Title: Danio rerio arpc5b (Actin-related protein 2/3 complex subunit 5)

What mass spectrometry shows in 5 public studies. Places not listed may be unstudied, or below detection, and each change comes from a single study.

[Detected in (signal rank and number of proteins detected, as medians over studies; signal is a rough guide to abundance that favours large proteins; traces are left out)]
• larval trunk — #910 of 5700 (1 study)
• embryo — #1700 of 7700 (1 study)
• PAC2 cells — #2200 of 6400 (1 study)
• sperm — #2200 of 4700 (1 study)
• ventricle — #2500 of 5000 (1 study)
• atrium — #2800 of 5300 (1 study)

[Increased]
• day 14 (stationary phase) vs day 8 (exponential phase) — zebrafish PAC2 embryonic cell line cultured cells — 1.7× (n=4)
• day 28 (late stationary phase) vs day 4 (early exponential phase) — zebrafish PAC2 embryonic cell line cultured cells — 1.6× (n=3)